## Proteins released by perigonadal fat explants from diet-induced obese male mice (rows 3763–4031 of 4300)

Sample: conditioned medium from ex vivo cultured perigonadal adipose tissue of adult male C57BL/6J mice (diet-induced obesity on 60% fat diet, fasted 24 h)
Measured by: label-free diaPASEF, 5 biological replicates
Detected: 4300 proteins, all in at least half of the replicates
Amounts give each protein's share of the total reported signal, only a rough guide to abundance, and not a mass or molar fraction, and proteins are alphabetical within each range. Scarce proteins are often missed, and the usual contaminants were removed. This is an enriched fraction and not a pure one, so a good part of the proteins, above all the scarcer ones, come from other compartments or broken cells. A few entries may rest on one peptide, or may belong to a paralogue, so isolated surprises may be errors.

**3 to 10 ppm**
Abhd10 Palmitoyl-protein thioesterase ABHD10, mitochondrial: known location: mitochondrion
Abhd6 Monoacylglycerol lipase ABHD6: known location: late endosome membrane and lysosome
Acbd5 Acyl-CoA-binding domain-containing protein 5: known location: peroxisome
Acox3 Peroxisomal acyl-coenzyme A oxidase 3: known location: peroxisome
Acp5 Tartrate-resistant acid phosphatase type 5: known location: lysosome
Adamts5 A disintegrin and metalloproteinase with thrombospondin motifs 5: known location: secreted and extracellular space
Adm Pro-adrenomedullin: known location: secreted
Ahctf1 Protein ELYS: known location: chromosome and centromere
Akap1 A-kinase anchor protein 1, mitochondrial: known location: mitochondrion and endoplasmic reticulum
Akap8 A-kinase anchor protein 8: known location: nucleus and nucleolus
Alox15 Polyunsaturated fatty acid lipoxygenase ALOX15: known location: cytoplasm and cytosol
Ankib1 Ankyrin repeat and IBR domain-containing protein 1
Ankrd49 Ankyrin repeat domain-containing protein 49: known location: nucleus
Ap3m2 AP-3 complex subunit mu-2: known location: Golgi and cytoplasmic vesicle membrane
Arfrp1 ADP-ribosylation factor-related protein 1: known location: Golgi
Arhgap24 Rho GTPase-activating protein 24: known location: cytoplasm and cytoskeleton
Arhgap29 Rho GTPase-activating protein 29
Arhgap5 Rho GTPase-activating protein 5: known location: cytoplasm and cell membrane
Arhgef2 Rho guanine nucleotide exchange factor 2: known location: cytoplasm and cytoskeleton
Arsa Arylsulfatase A: known location: endoplasmic reticulum and lysosome
Ash2l Set1/Ash2 histone methyltransferase complex subunit ASH2: known location: nucleus
Atf1/Creb1/Crem Cyclic AMP-dependent transcription factor ATF-1: known location: nucleus
Atp1a3 Sodium/potassium-transporting ATPase subunit alpha-3: known location: cell membrane
Atp5mk ATP synthase F(0) complex subunit k, mitochondrial: known location: mitochondrion
Bad Bcl2-associated agonist of cell death: known location: mitochondrion and cytoplasm
Bag4 BAG family molecular chaperone regulator 4: known location: cytoplasm
Bloc1s4 Biogenesis of lysosome-related organelles complex 1 subunit 4: known location: cytoplasm
Bod1l Biorientation of chromosomes in cell division protein 1-like 1: known location: chromosome
Brap BRCA1-associated protein: known location: cytoplasm
Camk1d Calcium/calmodulin-dependent protein kinase type 1D: known location: cytoplasm and nucleus
Ccdc62 Coiled-coil domain-containing protein 62: known location: cytoplasm and nucleus
Ccdc9 Coiled-coil domain-containing protein 9
Ccn2 CCN family member 2: known location: secreted and extracellular space
Ccn3 CCN family member 3: known location: secreted and cytoplasm
Ccnd2 G1/S-specific cyclin-D2: known location: nucleus and cytoplasm
Ccs Copper chaperone for superoxide dismutase: known location: cytoplasm
Cd151 CD151 antigen: known location: cell membrane
Cd48 CD48 antigen: known location: cell membrane and membrane raft
Cdan1 Codanin-1: known location: cytoplasm and nucleus
Cdc123 Translation initiation factor eIF2 assembly protein: known location: cytoplasm
Cebpa CCAAT/enhancer-binding protein alpha: known location: nucleus and nucleolus
Cenpv Centromere protein V: known location: chromosome and centromere
Cetn3 Centrin-3: known location: cytoplasm and cytoskeleton
Cfap20 Cilia- and flagella-associated protein 20: known location: nucleus and cytoplasm
Cgnl1 Cingulin-like protein 1: known location: cell junction and tight junction
Chrac1 Chromatin accessibility complex protein 1: known location: nucleus
Chtop Chromatin target of PRMT1 protein: known location: nucleus and nucleolus
Ciao2a Cytosolic iron-sulfur assembly component 2A: known location: cytoplasm
Cnpy3 Protein canopy homolog 3: known location: endoplasmic reticulum
Cog4 Conserved oligomeric Golgi complex subunit 4: known location: cytoplasm and cytosol
Col12a1 Collagen alpha-1(XII) chain: known location: secreted and extracellular space
Cox5b Cytochrome c oxidase subunit 5B, mitochondrial: known location: mitochondrion
Cpne2 Copine-2: known location: cytoplasm and nucleus
Cptp Ceramide-1-phosphate transfer protein: known location: cytoplasm and cytosol
Csnk1g3 Casein kinase I isoform gamma-3: known location: cytoplasm
Cttnbp2nl CTTNBP2 N-terminal-like protein: known location: cell projection and lamellipodium
Cxcl16 C-X-C motif chemokine 16: known location: membrane
Cyc1 Cytochrome c1, heme protein, mitochondrial: known location: mitochondrion
Cyp4v2 Cytochrome P450 4V2: known location: endoplasmic reticulum
Dcbld2 Discoidin, CUB and LCCL domain-containing protein 2: known location: membrane
Dctpp1 dCTP pyrophosphatase 1: known location: cytoplasm and cytosol
Ddx42 ATP-dependent RNA helicase DDX42: known location: cytoplasm and nucleus
Dffa DNA fragmentation factor subunit alpha: known location: cytoplasm
Dgat1 Diacylglycerol O-acyltransferase 1: known location: endoplasmic reticulum
Dhx29 ATP-dependent RNA helicase DHX29: known location: cytoplasm
Dis3 Exosome complex exonuclease RRP44: known location: cytoplasm and nucleus
Dmpk Myotonin-protein kinase: known location: sarcoplasmic reticulum membrane and cell membrane
Dnajb12 DnaJ homolog subfamily B member 12: known location: endoplasmic reticulum and nucleus
Dnmt1 DNA (cytosine-5)-methyltransferase 1: known location: nucleus and cytoplasm
Dock10 Dedicator of cytokinesis protein 10: known location: nucleus and cytoplasm
Dop1b Protein DOP1B: known location: early endosome membrane and Golgi
Dpp8 Dipeptidyl peptidase 8: known location: cytoplasm
Dsg2 Desmoglein-2: known location: cell membrane and cell junction
Dtna Dystrobrevin alpha: known location: cytoplasm and synapse
Dusp6/Dusp7 Dual specificity protein phosphatase 6: known location: cytoplasm
Dysf Dysferlin: known location: cell membrane and sarcolemma
Eefsec Selenocysteine-specific elongation factor: known location: cytoplasm and nucleus
Efemp2 EGF-containing fibulin-like extracellular matrix protein 2: known location: secreted and extracellular space
Ehbp1 EH domain-binding protein 1: known location: cytoplasm and membrane
Eif4ebp2 Eukaryotic translation initiation factor 4E-binding protein 2: known location: cytoplasm and nucleus
Elmo3 Engulfment and cell motility protein 3: known location: cytoplasm
Elp4 Elongator complex protein 4: known location: cytoplasm and nucleus
Eri3 ERI1 exoribonuclease 3
Ero1a ERO1-like protein alpha: known location: endoplasmic reticulum and Golgi
Exoc6 Exocyst complex component 6: known location: cytoplasm and perinuclear region
Exosc1 Exosome complex component CSL4: known location: nucleus and nucleolus
Eya3 Protein phosphatase EYA3: known location: cytoplasm and nucleus
F10 Coagulation factor X: known location: secreted
Fabp1 Fatty acid-binding protein, liver: known location: cytoplasm
Fabp7 Fatty acid-binding protein, brain: known location: cytoplasm
Farp1 FERM, ARHGEF and pleckstrin domain-containing protein 1: known location: cell membrane and synapse
Fblim1 Filamin-binding LIM protein 1: known location: cell junction and focal adhesion
Fbxl15 F-box/LRR-repeat protein 15: known location: cytoplasm
Fbxo21 F-box only protein 21
Ftsj3 pre-rRNA 2'-O-ribose RNA methyltransferase FTSJ3: known location: nucleus and nucleolus
Gabpa GA-binding protein alpha chain: known location: nucleus
Gas6 Growth arrest-specific protein 6: known location: secreted
Gcc1 GRIP and coiled-coil domain-containing protein 1: known location: cytoplasm and Golgi
Glb1l Beta-galactosidase-1-like protein: known location: secreted
Golim4 Golgi integral membrane protein 4: known location: Golgi and endosome membrane
Gpc6 Glypican-6: known location: cell membrane and secreted
Grwd1 Glutamate-rich WD repeat-containing protein 1: known location: nucleus and nucleolus
Gvin1 Interferon-induced very large GTPase 1: known location: cytoplasm and cytosol
Hif1an Hypoxia-inducible factor 1-alpha inhibitor: known location: nucleus and cytoplasm
Hmga1 High mobility group protein HMG-I/HMG-Y: known location: nucleus and chromosome
Hmgn2 Non-histone chromosomal protein HMG-17: known location: nucleus and cytoplasm
Homer3 Homer protein homolog 3: known location: cytoplasm and postsynaptic density
Hpgds Hematopoietic prostaglandin D synthase: known location: cytoplasm
Hscb Iron-sulfur cluster co-chaperone protein HscB: known location: cytoplasm and mitochondrion
Hspa14 Heat shock 70 kDa protein 14: known location: cytoplasm and cytosol
Hspb7 Heat shock protein beta-7: known location: cytoplasm and nucleus
Ifih1 Interferon-induced helicase C domain-containing protein 1: known location: cytoplasm and nucleus
Ifitm2 Interferon-induced transmembrane protein 2: known location: cell membrane and lysosome
Igfbp2 Insulin-like growth factor-binding protein 2: known location: secreted
Igkv9-120 Immunoglobulin kappa chain variable 9-120
Il1rl1 Interleukin-1 receptor-like 1: known location: cell membrane and secreted
Insr Insulin receptor: known location: cell membrane and recycling endosome membrane
Ipo8 Importin-8: known location: cytoplasm and nucleus
Irf2bp2 Interferon regulatory factor 2-binding protein 2: known location: cytoplasm and nucleus
Isca1 Iron-sulfur cluster assembly 1 homolog, mitochondrial: known location: mitochondrion
Itch E3 ubiquitin-protein ligase Itchy: known location: cell membrane and cytoplasm
Iws1 Protein IWS1 homolog: known location: nucleus
Lbr Delta(14)-sterol reductase LBR: known location: nucleus and cytoplasm
Ldhd Probable D-lactate dehydrogenase, mitochondrial: known location: mitochondrion
Lemd3 Inner nuclear membrane protein Man1: known location: nucleus
Lgsn Lengsin
Lipt2 Octanoyl-[acyl-carrier-protein]:protein N-octanoyltransferase LIPT2, mitochondrial: known location: mitochondrion
Lmcd1 LIM and cysteine-rich domains protein 1: known location: cytoplasm and nucleus
Lpxn Leupaxin: known location: cytoplasm and cell junction
Lrch4 Leucine-rich repeat and calponin homology domain-containing protein 4: known location: cell membrane
Lrrc25 Leucine-rich repeat-containing protein 25: known location: membrane and cytoplasm
Lrrc40 Leucine-rich repeat-containing protein 40
Lrrn4cl LRRN4 C-terminal-like protein: known location: membrane
Ltbp1 Latent-transforming growth factor beta-binding protein 1: known location: secreted and extracellular space
Luc7l3 Luc7-like protein 3: known location: nucleus
Lyrm7 Complex III assembly factor LYRM7: known location: mitochondrion
Maged1 Melanoma-associated antigen D1: known location: nucleus and cytoplasm
Map2k3 Dual specificity mitogen-activated protein kinase kinase 3
Map7 Ensconsin: known location: cytoplasm and perinuclear region
Mapk8ip3 C-Jun-amino-terminal kinase-interacting protein 3: known location: cytoplasm and Golgi
Mark2 Serine/threonine-protein kinase MARK2: known location: cell membrane and lateral cell membrane
Mblac1 Metallo-beta-lactamase domain-containing protein 1: known location: cytoplasm and cytosol
Mcm2 DNA replication licensing factor MCM2: known location: nucleus and chromosome
Metrnl Meteorin-like protein: known location: secreted
Mff Mitochondrial fission factor: known location: mitochondrion and peroxisome
Mgat5 Alpha-1,6-mannosylglycoprotein 6-beta-N-acetylglucosaminyltransferase A: known location: Golgi and perikaryon
Micos13 MICOS complex subunit MIC13: known location: mitochondrion
Mink1 Misshapen-like kinase 1: known location: cytoplasm and postsynaptic density
Mmab Corrinoid adenosyltransferase MMAB: known location: mitochondrion
Mmp3 Stromelysin-1: known location: secreted and extracellular space
Mogat1 2-acylglycerol O-acyltransferase 1: known location: endoplasmic reticulum
Mrfap1 MORF4 family-associated protein 1: known location: nucleus and cytoplasm
Mrpl40 Large ribosomal subunit protein mL40: known location: mitochondrion
Mtarc1 Mitochondrial amidoxime-reducing component 1: known location: mitochondrion and membrane
Mustn1 Musculoskeletal embryonic nuclear protein 1: known location: nucleus and cytoplasm
Myo9b Unconventional myosin-IXb: known location: cytoplasm and cell cortex
Naa30 N-alpha-acetyltransferase 30: known location: cytoplasm and nucleus
Ncam1 Neural cell adhesion molecule 1: known location: cell membrane
Ncbp1 Nuclear cap-binding protein subunit 1: known location: nucleus and cytoplasm
Ncbp3 Nuclear cap-binding protein subunit 3: known location: nucleus and cytoplasm
Ndufs5 NADH dehydrogenase [ubiquinone] iron-sulfur protein 5: known location: mitochondrion
Nexn Nexilin: known location: cytoplasm and cytoskeleton
Ngp Neutrophilic granule protein: known location: secreted and cytoplasmic granule
Nhej1 Non-homologous end-joining factor 1: known location: nucleus and chromosome
Nhp2 H/ACA ribonucleoprotein complex subunit 2: known location: nucleus and nucleolus
Nr2c2ap Nuclear receptor 2C2-associated protein: known location: nucleus
Nr3c1 Glucocorticoid receptor: known location: cytoplasm and nucleus
Nrbf2 Nuclear receptor-binding factor 2: known location: nucleus and cytoplasm
Nrip2 Nuclear receptor-interacting protein 2: known location: nucleus
Nsmaf Protein FAN
Ntmt1 N-terminal Xaa-Pro-Lys N-methyltransferase 1: known location: nucleus
Nudt13 NAD(P)H pyrophosphatase NUDT13, mitochondrial: known location: mitochondrion
Nup50 Nuclear pore complex protein Nup50: known location: nucleus and nuclear pore complex
Ormdl3 ORM1-like protein 3: known location: endoplasmic reticulum
P33monox Putative monooxygenase p33MONOX: known location: cytoplasm
P3h1 Prolyl 3-hydroxylase 1: known location: endoplasmic reticulum and secreted
P4ha1 Prolyl 4-hydroxylase subunit alpha-1: known location: endoplasmic reticulum
Paf1 RNA polymerase II-associated factor 1 homolog: known location: nucleus
Pag1 Phosphoprotein associated with glycosphingolipid-enriched microdomains 1: known location: cell membrane
Pak1ip1 p21-activated protein kinase-interacting protein 1: known location: nucleus and nucleolus
Parp4 Protein mono-ADP-ribosyltransferase PARP4: known location: cytoplasm and nucleus
Pdgfrb Platelet-derived growth factor receptor beta: known location: cell membrane and cytoplasmic vesicle
Pecr Peroxisomal trans-2-enoyl-CoA reductase: known location: peroxisome
Pet117 Protein PET117 homolog, mitochondrial: known location: mitochondrion
Pgm5 Phosphoglucomutase-like protein 5: known location: cell junction and adherens junction
Pigr Polymeric immunoglobulin receptor: known location: cell membrane and secreted
Pisd Phosphatidylserine decarboxylase proenzyme, mitochondrial: known location: mitochondrion and cytoplasm
Pitpnm1 Membrane-associated phosphatidylinositol transfer protein 1: known location: cytoplasm and Golgi
Plxna2 Plexin-A2: known location: cell membrane
Plxnb2 Plexin-B2: known location: cell membrane
Pnpt1 Polyribonucleotide nucleotidyltransferase 1, mitochondrial: known location: cytoplasm and mitochondrion
Ppp1r11 E3 ubiquitin-protein ligase PPP1R11
Prpf3 U4/U6 small nuclear ribonucleoprotein Prp3: known location: nucleus
Ptpn9 Tyrosine-protein phosphatase non-receptor type 9: known location: cytoplasm
Pus10 tRNA pseudouridine synthase Pus10: known location: nucleus and cytoplasm
Qsox2 Sulfhydryl oxidase 2: known location: membrane
Ranbp6 Ran-binding protein 6: known location: cytoplasm and nucleus
Rap2c Ras-related protein Rap-2c: known location: cytoplasm and recycling endosome membrane
Rb1cc1 RB1-inducible coiled-coil protein 1: known location: nucleus and cytoplasm
Rbck1 RanBP-type and C3HC4-type zinc finger-containing protein 1
Rbmxl1 RNA binding motif protein, X-linked-like-1: known location: nucleus
Rflnb Refilin-B: known location: cytoplasm and cytoskeleton
Rgn Regucalcin: known location: cytoplasm
Rmc1 Regulator of MON1-CCZ1 complex: known location: lysosome and late endosome membrane
Rnaseh2b Ribonuclease H2 subunit B: known location: nucleus
Rnf181 E3 ubiquitin-protein ligase RNF181
Rnf214 RING finger protein 214
Rnf31 E3 ubiquitin-protein ligase RNF31: known location: cytoplasm
Rpl38 Large ribosomal subunit protein eL38: known location: cytoplasm
Rrm1 Ribonucleoside-diphosphate reductase large subunit: known location: cytoplasm
Rsl1d1 Ribosomal L1 domain-containing protein 1: known location: nucleus and nucleolus
S100a9 Protein S100-A9: known location: secreted and cytoplasm
Samd9l Sterile alpha motif domain-containing protein 9-like: known location: early endosome and mitochondrion
Sat2 Thialysine N-epsilon-acetyltransferase: known location: cytoplasm
Scamp3 Secretory carrier-associated membrane protein 3: known location: membrane
Sco1 Protein SCO1 homolog, mitochondrial: known location: mitochondrion
Sh2b1 SH2B adapter protein 1: known location: cytoplasm and membrane
Sik2 Serine/threonine-protein kinase SIK2: known location: cytoplasm
Slc1a3 Excitatory amino acid transporter 1: known location: cell membrane
Slc27a4 Long-chain fatty acid transport protein 4: known location: endoplasmic reticulum
Slc4a7 Sodium bicarbonate cotransporter 3: known location: basolateral cell membrane and apical cell membrane
Slc7a6os Probable RNA polymerase II nuclear localization protein SLC7A6OS: known location: cytoplasm and nucleus
Smarce1 SWI/SNF-related matrix-associated actin-dependent regulator of chromatin subfamily E member 1: known location: nucleus
Snrpb2 U2 small nuclear ribonucleoprotein B'': known location: nucleus
Snx8 Sorting nexin-8: known location: early endosome membrane
Spats2 Spermatogenesis-associated serine-rich protein 2: known location: cytoplasm
Spryd4 SPRY domain-containing protein 4
Sptb Spectrin beta chain, erythrocytic: known location: cytoplasm and cytoskeleton
Srpk1 SRSF protein kinase 1: known location: cytoplasm and nucleus
Stau1 Double-stranded RNA-binding protein Staufen homolog 1: known location: cytoplasm and rough endoplasmic reticulum
Stx16 Syntaxin-16: known location: Golgi
Supv3l1 ATP-dependent RNA helicase SUPV3L1, mitochondrial: known location: nucleus and mitochondrion
Syk Tyrosine-protein kinase SYK: known location: cell membrane and cytoplasm
Synm Synemin: known location: cytoplasm and cytoskeleton
Tacc2 Transforming acidic coiled-coil-containing protein 2: known location: cytoplasm and nucleus
Tars2 Threonine--tRNA ligase, mitochondrial: known location: mitochondrion
Tbc1d20 TBC1 domain family member 20: known location: membrane
Tceal5 Transcription elongation factor A protein-like 5: known location: nucleus
Tcf25 Ribosome quality control complex subunit TCF25: known location: nucleus and cytoplasm
Terf2ip Telomeric repeat-binding factor 2-interacting protein 1: known location: nucleus and cytoplasm
Tex2 Testis-expressed protein 2: known location: endoplasmic reticulum and nucleus
Tfpi2 Tissue factor pathway inhibitor 2: known location: secreted
Tgtp1/Tgtp2 T-cell-specific guanine nucleotide triphosphate-binding protein 1: known location: cytoplasm and endoplasmic reticulum
Thoc6 THO complex subunit 6 homolog: known location: nucleus
Tle3 Transducin-like enhancer protein 3: known location: nucleus
Tmed9 Transmembrane emp24 domain-containing protein 9: known location: endoplasmic reticulum and Golgi
Tnfrsf11b Tumor necrosis factor receptor superfamily member 11B: known location: secreted
Tnfrsf1b Tumor necrosis factor receptor superfamily member 1B: known location: membrane
Tp53bp1 TP53-binding protein 1: known location: nucleus and chromosome
Traf2 TNF receptor-associated factor 2: known location: cytoplasm
Trappc12 Trafficking protein particle complex subunit 12: known location: endoplasmic reticulum and nucleus
Trarg1 Trafficking regulator of GLUT4 1: known location: cell membrane and endomembrane system
Ttc19 Tetratricopeptide repeat protein 19, mitochondrial: known location: mitochondrion
Ttpa Alpha-tocopherol transfer protein: known location: cytoplasm
Tubb4a Tubulin beta-4A chain: known location: cytoplasm and cytoskeleton
Uaca Uveal autoantigen with coiled-coil domains and ankyrin repeats: known location: nucleus and cytoplasm
Ubap2 Ubiquitin-associated protein 2: known location: nucleus and chromosome
Ube4b Ubiquitin conjugation factor E4 B: known location: cytoplasm and nucleus
Ubl5 Ubiquitin-like protein 5: known location: cytoplasm and nucleus
Uqcc2 Ubiquinol-cytochrome c reductase complex assembly factor 2: known location: mitochondrion
Usp16 Ubiquitin carboxyl-terminal hydrolase 16: known location: nucleus and cytoplasm
Vps13a Intermembrane lipid transfer protein VPS13A: known location: mitochondrion and endoplasmic reticulum
Vps37c Vacuolar protein sorting-associated protein 37C: known location: late endosome membrane
Wdfy1 WD repeat and FYVE domain-containing protein 1: known location: early endosome
Wdfy2 WD repeat and FYVE domain-containing protein 2: known location: endosome and early endosome
Wtap Pre-mRNA-splicing regulator WTAP: known location: nucleus and nucleoplasm
Zfyve16 Zinc finger FYVE domain-containing protein 16: known location: cytoplasm and early endosome membrane
Znf638 Zinc finger protein 638: known location: nucleus
Znf830 Zinc finger protein 830: known location: nucleus and chromosome